Mus musculus Ropporin-1 (Ropn1) [Q9ESG2]

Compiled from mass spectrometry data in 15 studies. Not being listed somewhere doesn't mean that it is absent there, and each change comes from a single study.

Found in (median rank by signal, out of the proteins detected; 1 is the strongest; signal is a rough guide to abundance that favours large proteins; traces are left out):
sperm	rank 260 of 4200 (3 studies, 120 to 340)
testis	rank 330 of 4000 (8 studies, middle half 310 to 670)
round spermatids	rank 1400 of 6100 (2 studies, 840 to 2000)
epididymal white adipose tissue	rank 2900 of 4400 (1 study)

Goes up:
round spermatids vs late diplotene spermatocytes — sorted male germ cells from mouse testis — 310-fold (n=3)
zygotene vs leptotene spermatocytes — sorted male germ cells from mouse testis — 5.5-fold (n=3)

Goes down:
human aromatase overexpression (AROM+) vs wild type — testis of 11-month-old male mice — 2.9-fold (n=3)
Mov10l1 conditional knockout vs littermate control — testes of adult mice — 10-fold (n=5)
NHWD870 (4 mg/kg, 3 weeks) vs untreated — testis of six-week-old male C57 mice — 1.7-fold (n=3)